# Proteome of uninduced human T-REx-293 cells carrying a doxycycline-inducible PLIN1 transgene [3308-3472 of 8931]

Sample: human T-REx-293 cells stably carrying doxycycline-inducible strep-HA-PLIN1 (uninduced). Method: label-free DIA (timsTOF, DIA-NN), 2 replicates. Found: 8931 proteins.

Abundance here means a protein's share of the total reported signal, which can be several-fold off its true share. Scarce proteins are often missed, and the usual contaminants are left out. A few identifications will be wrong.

{"symbol": "ITGA5", "accession": "P08648", "protein_name": "Integrin alpha-5", "amount (ppm)": 49}
{"symbol": "GID8", "accession": "Q9NWU2", "protein_name": "Glucose-induced degradation protein 8 homolog", "amount (ppm)": 49}
{"symbol": "ARHGAP35", "accession": "Q9NRY4", "protein_name": "Rho GTPase-activating protein 35", "amount (ppm)": 49}
{"symbol": "LLGL1", "accession": "Q15334", "protein_name": "Lethal(2) giant larvae protein homolog 1", "amount (ppm)": 49}
{"symbol": "PARD3", "accession": "Q8TEW0", "protein_name": "Partitioning defective 3 homolog", "amount (ppm)": 49}
{"symbol": "LTN1", "accession": "O94822", "protein_name": "E3 ubiquitin-protein ligase listerin", "amount (ppm)": 49}
{"symbol": "YIPF3", "accession": "Q9GZM5", "protein_name": "Protein YIPF3", "amount (ppm)": 49}
{"symbol": "ASH2L", "accession": "Q9UBL3", "protein_name": "Set1/Ash2 histone methyltransferase complex subunit ASH2", "amount (ppm)": 49}
{"symbol": "TMEM106B", "accession": "Q9NUM4", "protein_name": "Transmembrane protein 106B", "amount (ppm)": 49}
{"symbol": "KIFC1", "accession": "Q9BW19", "protein_name": "Kinesin-like protein KIFC1", "amount (ppm)": 49}
{"symbol": "ORC6", "accession": "Q9Y5N6", "protein_name": "Origin recognition complex subunit 6", "amount (ppm)": 49}
{"symbol": "INTS14", "accession": "Q96SY0", "protein_name": "Integrator complex subunit 14", "amount (ppm)": 49}
{"symbol": "RICTOR", "accession": "Q6R327", "protein_name": "Rapamycin-insensitive companion of mTOR", "amount (ppm)": 49}
{"symbol": "RDH14", "accession": "Q9HBH5", "protein_name": "Retinol dehydrogenase 14", "amount (ppm)": 49}
{"symbol": "ZMYM4", "accession": "Q5VZL5", "protein_name": "Zinc finger MYM-type protein 4", "amount (ppm)": 49}
{"symbol": "AP1S2", "accession": "P56377", "protein_name": "AP-1 complex subunit sigma-2", "amount (ppm)": 49}
{"symbol": "AKT2", "accession": "P31751", "protein_name": "RAC-beta serine/threonine-protein kinase", "amount (ppm)": 49}
{"symbol": "RHBDD2", "accession": "Q6NTF9", "protein_name": "Rhomboid domain-containing protein 2", "amount (ppm)": 49}
{"symbol": "ARHGEF26", "accession": "Q96DR7", "protein_name": "Rho guanine nucleotide exchange factor 26", "amount (ppm)": 49}
{"symbol": "GXYLT1", "accession": "Q4G148", "protein_name": "Glucoside xylosyltransferase 1", "amount (ppm)": 49}
{"symbol": "CD46", "accession": "P15529", "protein_name": "Membrane cofactor protein", "amount (ppm)": 49}
{"symbol": "HIRIP3", "accession": "Q9BW71", "protein_name": "HIRA-interacting protein 3", "amount (ppm)": 49}
{"symbol": "SEC24A", "accession": "O95486", "protein_name": "Protein transport protein Sec24A", "amount (ppm)": 49}
{"symbol": "ACTR1B/ACTR1A", "accession": "P42025", "protein_name": "Beta-centractin", "amount (ppm)": 49}
{"symbol": "BOD1L1", "accession": "Q8NFC6", "protein_name": "Biorientation of chromosomes in cell division protein 1-like 1", "amount (ppm)": 49}
{"symbol": "SSNA1", "accession": "O43805", "protein_name": "Microtubule nucleation factor SSNA1", "amount (ppm)": 49}
{"symbol": "GINS4", "accession": "Q9BRT9", "protein_name": "DNA replication complex GINS protein SLD5", "amount (ppm)": 49}
{"symbol": "ACBD5", "accession": "Q5T8D3", "protein_name": "Acyl-CoA-binding domain-containing protein 5", "amount (ppm)": 49}
{"symbol": "CRABP2", "accession": "P29373", "protein_name": "Cellular retinoic acid-binding protein 2", "amount (ppm)": 49}
{"symbol": "GUSB", "accession": "P08236", "protein_name": "Beta-glucuronidase", "amount (ppm)": 49}
{"symbol": "CNNM3", "accession": "Q8NE01", "protein_name": "Metal transporter CNNM3", "amount (ppm)": 49}
{"symbol": "LGALS3", "accession": "P17931", "protein_name": "Galectin-3", "amount (ppm)": 49}
{"symbol": "OTULIN", "accession": "Q96BN8", "protein_name": "Ubiquitin thioesterase otulin", "amount (ppm)": 49}
{"symbol": "ERGIC3", "accession": "Q9Y282", "protein_name": "Endoplasmic reticulum-Golgi intermediate compartment protein 3", "amount (ppm)": 49}
{"symbol": "ANAPC4", "accession": "Q9UJX5", "protein_name": "Anaphase-promoting complex subunit 4", "amount (ppm)": 49}
{"symbol": "TIA1", "accession": "P31483", "protein_name": "Cytotoxic granule associated RNA binding protein TIA1", "amount (ppm)": 49}
{"symbol": "UBE2G1", "accession": "P62253", "protein_name": "Ubiquitin-conjugating enzyme E2 G1", "amount (ppm)": 49}
{"symbol": "ARID2", "accession": "Q68CP9", "protein_name": "AT-rich interactive domain-containing protein 2", "amount (ppm)": 48}
{"symbol": "DDX11L8/DDX12P", "accession": "A8MPP1", "protein_name": "Putative ATP-dependent DNA helicase DDX11-like protein 8", "amount (ppm)": 48}
{"symbol": "SRXN1", "accession": "Q9BYN0", "protein_name": "Sulfiredoxin-1", "amount (ppm)": 48}
{"symbol": "UBR7", "accession": "Q8N806", "protein_name": "Putative E3 ubiquitin-protein ligase UBR7", "amount (ppm)": 48}
{"symbol": "PSMD10", "accession": "O75832", "protein_name": "26S proteasome non-ATPase regulatory subunit 10", "amount (ppm)": 48}
{"symbol": "DHODH", "accession": "Q02127", "protein_name": "Dihydroorotate dehydrogenase (quinone), mitochondrial", "amount (ppm)": 48}
{"symbol": "SCAMP1", "accession": "O15126", "protein_name": "Secretory carrier-associated membrane protein 1", "amount (ppm)": 48}
{"symbol": "BCOR", "accession": "Q6W2J9", "protein_name": "BCL-6 corepressor", "amount (ppm)": 48}
{"symbol": "POLD3", "accession": "Q15054", "protein_name": "DNA polymerase delta subunit 3", "amount (ppm)": 48}
{"symbol": "HSD17B8", "accession": "Q92506", "protein_name": "(3R)-3-hydroxyacyl-CoA dehydrogenase", "amount (ppm)": 48}
{"symbol": "SMG7", "accession": "Q92540", "protein_name": "Nonsense-mediated mRNA decay factor SMG7", "amount (ppm)": 48}
{"symbol": "WDR33", "accession": "Q9C0J8", "protein_name": "pre-mRNA 3' end processing protein WDR33", "amount (ppm)": 48}
{"symbol": "GPC4", "accession": "O75487", "protein_name": "Glypican-4", "amount (ppm)": 48}
{"symbol": "RTF1", "accession": "Q92541", "protein_name": "RNA polymerase-associated protein RTF1 homolog", "amount (ppm)": 48}
{"symbol": "PRRC1", "accession": "Q96M27", "protein_name": "Protein PRRC1", "amount (ppm)": 48}
{"symbol": "SRC", "accession": "P12931", "protein_name": "Proto-oncogene tyrosine-protein kinase Src", "amount (ppm)": 48}
{"symbol": "VARS2", "accession": "Q5ST30", "protein_name": "Valine--tRNA ligase, mitochondrial", "amount (ppm)": 48}
{"symbol": "SPATS2", "accession": "Q86XZ4", "protein_name": "Spermatogenesis-associated serine-rich protein 2", "amount (ppm)": 48}
{"symbol": "SMAD4", "accession": "Q13485", "protein_name": "Mothers against decapentaplegic homolog 4", "amount (ppm)": 48}
{"symbol": "ZC3HC1", "accession": "Q86WB0", "protein_name": "Zinc finger C3HC-type protein 1", "amount (ppm)": 48}
{"symbol": "MARK2", "accession": "Q7KZI7", "protein_name": "Serine/threonine-protein kinase MARK2", "amount (ppm)": 48}
{"symbol": "PRMT3", "accession": "O60678", "protein_name": "Protein arginine N-methyltransferase 3", "amount (ppm)": 48}
{"symbol": "PRR3", "accession": "P79522", "protein_name": "Proline-rich protein 3", "amount (ppm)": 48}
{"symbol": "THADA", "accession": "Q6YHU6", "protein_name": "tRNA (32-2'-O)-methyltransferase regulator THADA", "amount (ppm)": 48}
{"symbol": "ESF1", "accession": "Q9H501", "protein_name": "ESF1 homolog", "amount (ppm)": 48}
{"symbol": "FBXL6", "accession": "Q8N531", "protein_name": "F-box/LRR-repeat protein 6", "amount (ppm)": 48}
{"symbol": "PPIL3", "accession": "Q9H2H8", "protein_name": "Peptidyl-prolyl cis-trans isomerase-like 3", "amount (ppm)": 48}
{"symbol": "GEMIN8", "accession": "Q9NWZ8", "protein_name": "Gem-associated protein 8", "amount (ppm)": 48}
{"symbol": "UGGT2", "accession": "Q9NYU1", "protein_name": "UDP-glucose:glycoprotein glucosyltransferase 2", "amount (ppm)": 48}
{"symbol": "BORCS5", "accession": "Q969J3", "protein_name": "BLOC-1-related complex subunit 5", "amount (ppm)": 48}
{"symbol": "DPH1", "accession": "Q9BZG8", "protein_name": "2-(3-amino-3-carboxypropyl)histidine synthase subunit 1", "amount (ppm)": 48}
{"symbol": "EHD1", "accession": "Q9H4M9", "protein_name": "EH domain-containing protein 1", "amount (ppm)": 48}
{"symbol": "AARSD1", "accession": "Q9BTE6", "protein_name": "Alanyl-tRNA editing protein Aarsd1", "amount (ppm)": 48}
{"symbol": "PARL", "accession": "Q9H300", "protein_name": "Presenilin-associated rhomboid-like protein, mitochondrial", "amount (ppm)": 48}
{"symbol": "CRLF3", "accession": "Q8IUI8", "protein_name": "Cytokine receptor-like factor 3", "amount (ppm)": 48}
{"symbol": "SNRNP25", "accession": "Q9BV90", "protein_name": "U11/U12 small nuclear ribonucleoprotein 25 kDa protein", "amount (ppm)": 48}
{"symbol": "RAB34", "accession": "Q9BZG1", "protein_name": "Ras-related protein Rab-34", "amount (ppm)": 48}
{"symbol": "TRAF3", "accession": "Q13114", "protein_name": "TNF receptor-associated factor 3", "amount (ppm)": 48}
{"symbol": "TDP1", "accession": "Q9NUW8", "protein_name": "Tyrosyl-DNA phosphodiesterase 1", "amount (ppm)": 48}
{"symbol": "OIP5", "accession": "O43482", "protein_name": "Protein Mis18-beta", "amount (ppm)": 48}
{"symbol": "OGFOD1", "accession": "Q8N543", "protein_name": "Prolyl 3-hydroxylase OGFOD1", "amount (ppm)": 48}
{"symbol": "BAZ2A", "accession": "Q9UIF9", "protein_name": "Bromodomain adjacent to zinc finger domain protein 2A", "amount (ppm)": 48}
{"symbol": "DUSP3", "accession": "P51452", "protein_name": "Dual specificity protein phosphatase 3", "amount (ppm)": 48}
{"symbol": "CDK12", "accession": "Q9NYV4", "protein_name": "Cyclin-dependent kinase 12", "amount (ppm)": 48}
{"symbol": "DPYSL4", "accession": "O14531", "protein_name": "Dihydropyrimidinase-related protein 4", "amount (ppm)": 48}
{"symbol": "PVR", "accession": "P15151", "protein_name": "Poliovirus receptor", "amount (ppm)": 48}
{"symbol": "FLVCR1", "accession": "Q9Y5Y0", "protein_name": "Choline/ethanolamine transporter FLVCR1", "amount (ppm)": 48}
{"symbol": "XPC", "accession": "Q01831", "protein_name": "DNA repair protein complementing XP-C cells", "amount (ppm)": 48}
{"symbol": "WDR45B", "accession": "Q5MNZ6", "protein_name": "WD repeat domain phosphoinositide-interacting protein 3", "amount (ppm)": 48}
{"symbol": "MYCBP2", "accession": "O75592", "protein_name": "E3 ubiquitin-protein ligase MYCBP2", "amount (ppm)": 48}
{"symbol": "CREB1", "accession": "P16220", "protein_name": "Cyclic AMP-responsive element-binding protein 1", "amount (ppm)": 48}
{"symbol": "NOP9", "accession": "Q86U38", "protein_name": "Nucleolar protein 9", "amount (ppm)": 47}
{"symbol": "KCT2", "accession": "Q8NC54", "protein_name": "Keratinocyte-associated transmembrane protein 2", "amount (ppm)": 47}
{"symbol": "NOM1", "accession": "Q5C9Z4", "protein_name": "Nucleolar MIF4G domain-containing protein 1", "amount (ppm)": 47}
{"symbol": "RDH13", "accession": "Q8NBN7", "protein_name": "Retinol dehydrogenase 13", "amount (ppm)": 47}
{"symbol": "DEGS1", "accession": "O15121", "protein_name": "Sphingolipid delta(4)-desaturase DES1", "amount (ppm)": 47}
{"symbol": "EXD2", "accession": "Q9NVH0", "protein_name": "Exonuclease 3'-5' domain-containing protein 2", "amount (ppm)": 47}
{"symbol": "CD276", "accession": "Q5ZPR3", "protein_name": "CD276 antigen", "amount (ppm)": 47}
{"symbol": "USP36", "accession": "Q9P275", "protein_name": "Ubiquitin carboxyl-terminal hydrolase 36", "amount (ppm)": 47}
{"symbol": "KDM3B", "accession": "Q7LBC6", "protein_name": "Lysine-specific demethylase 3B", "amount (ppm)": 47}
{"symbol": "YBEY", "accession": "P58557", "protein_name": "Endoribonuclease YbeY", "amount (ppm)": 47}
{"symbol": "HPF1", "accession": "Q9NWY4", "protein_name": "Histone PARylation factor 1", "amount (ppm)": 47}
{"symbol": "TMEM192", "accession": "Q8IY95", "protein_name": "Transmembrane protein 192", "amount (ppm)": 47}
{"symbol": "LCMT1", "accession": "Q9UIC8", "protein_name": "Leucine carboxyl methyltransferase 1", "amount (ppm)": 47}
{"symbol": "NEDD1", "accession": "Q8NHV4", "protein_name": "Protein NEDD1", "amount (ppm)": 47}
{"symbol": "VMP1", "accession": "Q96GC9", "protein_name": "Vacuole membrane protein 1", "amount (ppm)": 47}
{"symbol": "KNL1", "accession": "Q8NG31", "protein_name": "Outer kinetochore KNL1 complex subunit KNL1", "amount (ppm)": 47}
{"symbol": "ANKRD17", "accession": "O75179", "protein_name": "Ankyrin repeat domain-containing protein 17", "amount (ppm)": 47}
{"symbol": "DNAJC1", "accession": "Q96KC8", "protein_name": "DnaJ homolog subfamily C member 1", "amount (ppm)": 47}
{"symbol": "PALLD", "accession": "Q8WX93", "protein_name": "Palladin", "amount (ppm)": 47}
{"symbol": "POLR2D", "accession": "O15514", "protein_name": "DNA-directed RNA polymerase II subunit RPB4", "amount (ppm)": 47}
{"symbol": "CNOT2", "accession": "Q9NZN8", "protein_name": "CCR4-NOT transcription complex subunit 2", "amount (ppm)": 47}
{"symbol": "SRCAP", "accession": "Q6ZRS2", "protein_name": "Helicase SRCAP", "amount (ppm)": 47}
{"symbol": "TOE1", "accession": "Q96GM8", "protein_name": "Target of EGR1 protein 1", "amount (ppm)": 47}
{"symbol": "EFNB2", "accession": "P52799", "protein_name": "Ephrin-B2", "amount (ppm)": 47}
{"symbol": "HKDC1", "accession": "Q2TB90", "protein_name": "Hexokinase HKDC1", "amount (ppm)": 47}
{"symbol": "PAXX", "accession": "Q9BUH6", "protein_name": "Protein PAXX", "amount (ppm)": 47}
{"symbol": "B3GALT6", "accession": "Q96L58", "protein_name": "Beta-1,3-galactosyltransferase 6", "amount (ppm)": 47}
{"symbol": "SH3GLB2", "accession": "Q9NR46", "protein_name": "Endophilin-B2", "amount (ppm)": 47}
{"symbol": "DPP9", "accession": "Q86TI2", "protein_name": "Dipeptidyl peptidase 9", "amount (ppm)": 47}
{"symbol": "POLR1D", "accession": "P0DPB6", "protein_name": "DNA-directed RNA polymerases I and III subunit RPAC2", "amount (ppm)": 47}
{"symbol": "FASTKD5", "accession": "Q7L8L6", "protein_name": "FAST kinase domain-containing protein 5, mitochondrial", "amount (ppm)": 47}
{"symbol": "VPS52", "accession": "Q8N1B4", "protein_name": "Vacuolar protein sorting-associated protein 52 homolog", "amount (ppm)": 47}
{"symbol": "KIAA1586", "accession": "Q9HCI6", "protein_name": "E3 SUMO-protein ligase KIAA1586", "amount (ppm)": 47}
{"symbol": "AHCTF1", "accession": "Q8WYP5", "protein_name": "Protein ELYS", "amount (ppm)": 47}
{"symbol": "DNASE2", "accession": "O00115", "protein_name": "Deoxyribonuclease-2-alpha", "amount (ppm)": 47}
{"symbol": "SNUPN", "accession": "O95149", "protein_name": "Snurportin-1", "amount (ppm)": 47}
{"symbol": "CDK5", "accession": "Q00535", "protein_name": "Cyclin-dependent kinase 5", "amount (ppm)": 47}
{"symbol": "UBE2D1", "accession": "P51668", "protein_name": "Ubiquitin-conjugating enzyme E2 D1", "amount (ppm)": 47}
{"symbol": "GTF3C2", "accession": "Q8WUA4", "protein_name": "General transcription factor 3C polypeptide 2", "amount (ppm)": 47}
{"symbol": "TFB1M", "accession": "Q8WVM0", "protein_name": "Dimethyladenosine transferase 1, mitochondrial", "amount (ppm)": 47}
{"symbol": "CGN", "accession": "Q9P2M7", "protein_name": "Cingulin", "amount (ppm)": 47}
{"symbol": "ORC2", "accession": "Q13416", "protein_name": "Origin recognition complex subunit 2", "amount (ppm)": 46}
{"symbol": "TUBGCP4", "accession": "Q9UGJ1", "protein_name": "Gamma-tubulin complex component 4", "amount (ppm)": 46}
{"symbol": "RELA", "accession": "Q04206", "protein_name": "Transcription factor p65", "amount (ppm)": 46}
{"symbol": "PDCD2", "accession": "Q16342", "protein_name": "Programmed cell death protein 2", "amount (ppm)": 46}
{"symbol": "LSM14B", "accession": "Q9BX40", "protein_name": "Protein LSM14 homolog B", "amount (ppm)": 46}
{"symbol": "TIMM21", "accession": "Q9BVV7", "protein_name": "Mitochondrial import inner membrane translocase subunit Tim21", "amount (ppm)": 46}
{"symbol": "BLM", "accession": "P54132", "protein_name": "RecQ-like DNA helicase BLM", "amount (ppm)": 46}
{"symbol": "WDR55", "accession": "Q9H6Y2", "protein_name": "WD repeat-containing protein 55", "amount (ppm)": 46}
{"symbol": "TNPO2", "accession": "O14787", "protein_name": "Transportin-2", "amount (ppm)": 46}
{"symbol": "MZT2B/MZT2A", "accession": "Q6NZ67", "protein_name": "Mitotic-spindle organizing protein 2B", "amount (ppm)": 46}
{"symbol": "ALDH16A1", "accession": "Q8IZ83", "protein_name": "Aldehyde dehydrogenase family 16 member A1", "amount (ppm)": 46}
{"symbol": "OGA", "accession": "O60502", "protein_name": "Protein O-GlcNAcase", "amount (ppm)": 46}
{"symbol": "ARMT1", "accession": "Q9H993", "protein_name": "Damage-control phosphatase ARMT1", "amount (ppm)": 46}
{"symbol": "WAPL", "accession": "Q7Z5K2", "protein_name": "Wings apart-like protein homolog", "amount (ppm)": 46}
{"symbol": "PPIL2", "accession": "Q13356", "protein_name": "RING-type E3 ubiquitin-protein ligase PPIL2", "amount (ppm)": 46}
{"symbol": "STX16", "accession": "O14662", "protein_name": "Syntaxin-16", "amount (ppm)": 46}
{"symbol": "PDPR", "accession": "Q8NCN5", "protein_name": "Pyruvate dehydrogenase phosphatase regulatory subunit, mitochondrial", "amount (ppm)": 46}
{"symbol": "TSPYL1", "accession": "Q9H0U9", "protein_name": "Testis-specific Y-encoded-like protein 1", "amount (ppm)": 46}
{"symbol": "PPIC", "accession": "P45877", "protein_name": "Peptidyl-prolyl cis-trans isomerase C", "amount (ppm)": 46}
{"symbol": "SYNE2", "accession": "Q8WXH0", "protein_name": "Nesprin-2", "amount (ppm)": 46}
{"symbol": "ITPK1", "accession": "Q13572", "protein_name": "Inositol-tetrakisphosphate 1-kinase", "amount (ppm)": 46}
{"symbol": "NARS2", "accession": "Q96I59", "protein_name": "Asparaginyl-tRNA synthetase", "amount (ppm)": 46}
{"symbol": "RAP1A", "accession": "P62834", "protein_name": "Ras-related protein Rap-1A", "amount (ppm)": 46}
{"symbol": "ERAL1", "accession": "O75616", "protein_name": "GTPase Era, mitochondrial", "amount (ppm)": 46}
{"symbol": "GPT2", "accession": "Q8TD30", "protein_name": "Alanine aminotransferase 2", "amount (ppm)": 46}
{"symbol": "LIN28B", "accession": "Q6ZN17", "protein_name": "Protein lin-28 homolog B", "amount (ppm)": 46}
{"symbol": "SNCA", "accession": "P37840", "protein_name": "Alpha-synuclein", "amount (ppm)": 46}
{"symbol": "POLG", "accession": "P54098", "protein_name": "DNA polymerase subunit gamma-1", "amount (ppm)": 46}
{"symbol": "NUDT3", "accession": "O95989", "protein_name": "Diphosphoinositol polyphosphate phosphohydrolase 1", "amount (ppm)": 46}
{"symbol": "GLE1", "accession": "Q53GS7", "protein_name": "mRNA export factor GLE1", "amount (ppm)": 46}
{"symbol": "BBS4", "accession": "Q96RK4", "protein_name": "BBSome complex member BBS4", "amount (ppm)": 46}
{"symbol": "RSRC2", "accession": "Q7L4I2", "protein_name": "Arginine/serine-rich coiled-coil protein 2", "amount (ppm)": 46}
{"symbol": "SLC37A4", "accession": "O43826", "protein_name": "Glucose-6-phosphate exchanger SLC37A4", "amount (ppm)": 46}
{"symbol": "NFU1", "accession": "Q9UMS0", "protein_name": "NFU1 iron-sulfur cluster scaffold homolog, mitochondrial", "amount (ppm)": 46}
{"symbol": "C9orf78", "accession": "Q9NZ63", "protein_name": "Splicing factor C9orf78", "amount (ppm)": 46}
{"symbol": "CTDNEP1", "accession": "O95476", "protein_name": "CTD nuclear envelope phosphatase 1", "amount (ppm)": 46}